Tatdn3 (Putative deoxyribonuclease TATDN3), Mus musculus

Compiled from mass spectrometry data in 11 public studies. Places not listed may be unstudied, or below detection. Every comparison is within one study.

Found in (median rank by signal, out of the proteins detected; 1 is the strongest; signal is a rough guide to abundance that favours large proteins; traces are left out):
* tibialis anterior muscle	#1600 of 3000 (1 study)
* glomerulus	#2400 of 6300 (1 study)
* C2C12 myotubes	#1900 of 3600 (1 study)
* testis	#3100 of 8400 (1 study)
* heart	#3300 of 4900 (1 study)
* pluripotent stem cells	#4100 of 7000 (1 study)
* round spermatids	#4600 of 7000 (1 study)

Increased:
* mouse Ba/F3 cells expressing FLT3-ITD with the insertion in the juxtamembrane domain; quizartinib (24 h) vs untreated: 1.5-fold (n=4)
* quiescent primary lung fibroblasts from mice, grown to confluence in culture; 32 °C vs 37 °C, both in 350 mOsm/l medium: 1.5-fold (n=2)

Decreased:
* epiblast-like cells differentiated for 48 h from mouse J1 embryonic stem cells vs naive mouse J1 embryonic stem cells cultured in 2i/LIF; epiblast-like cells (48 h differentiation) vs naive embryonic stem cells, both wild type: 3.1-fold (n=3)
* mouse MBEC4 brain microvascular endothelial cells; low arginine vs normal arginine medium, both with GCN2iB: 1.9-fold (n=3)
* sorted male germ cells from mouse testis; round spermatids vs late diplotene spermatocytes: 1.5-fold (n=3)